Title: Rattus norvegicus Sorting nexin 11 (Snx11)

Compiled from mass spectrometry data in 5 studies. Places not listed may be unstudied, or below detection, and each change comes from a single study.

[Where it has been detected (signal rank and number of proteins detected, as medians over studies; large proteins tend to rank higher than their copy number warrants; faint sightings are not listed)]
* bone marrow mesenchymal stromal cells: rank 1500 of 7300 (1 study)
* hippocampus: rank 5600 of 8500 (2 studies, 5400 to 5800)

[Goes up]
* 3 days of differentiation vs undifferentiated myoblasts, in membrane-enriched fraction of rat L6 myoblast cell line differentiated into myotubes: 1.3× (n=3)
* 7-day myotubes vs undifferentiated myoblasts, in membrane-enriched fraction of rat L6 myoblast cell line differentiated into myotubes: 1.5× (n=3)

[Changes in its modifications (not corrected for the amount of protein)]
* S192 and/or S194 phosphorylation (D4A3W4): hyperosmotic stress vs untreated, in differentiated rat L6 myotubes: 3.7× lower (n=3)